== syne1a, Spectrin repeat-containing, nuclear envelope 1a, Danio rerio ==

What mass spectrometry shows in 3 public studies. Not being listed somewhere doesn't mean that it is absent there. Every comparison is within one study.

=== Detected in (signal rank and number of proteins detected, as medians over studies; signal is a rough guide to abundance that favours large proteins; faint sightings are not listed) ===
- ventricle  #960 of 5000 (1 study)
- atrium  #1000 of 5300 (1 study)
- larva  #2300 of 6000 (1 study)
- larval trunk  #3400 of 5700 (1 study)